# CL 16:0_18:1_18:1_18:2

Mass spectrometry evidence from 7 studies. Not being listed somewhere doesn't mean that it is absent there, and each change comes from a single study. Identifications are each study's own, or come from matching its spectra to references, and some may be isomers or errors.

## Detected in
kidney (Mus musculus) | 2 studies
U2OS cells (Homo sapiens) | 1 study
eye (Mus musculus) | 1 study
skeletal muscle (Mus musculus) | 1 study
liver (Mus musculus) | 1 study
lung airways (Mus musculus) | 1 study
heart (Mus musculus) | 1 study
bone marrow-derived macrophages (Mus musculus) | 1 study

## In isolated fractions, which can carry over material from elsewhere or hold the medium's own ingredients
skeletal muscle, mitochondria (Mus musculus) | 1 study

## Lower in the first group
LPS plus IFNγ vs untreated, in bone marrow-derived macrophages from mice: 2.2× (n=4)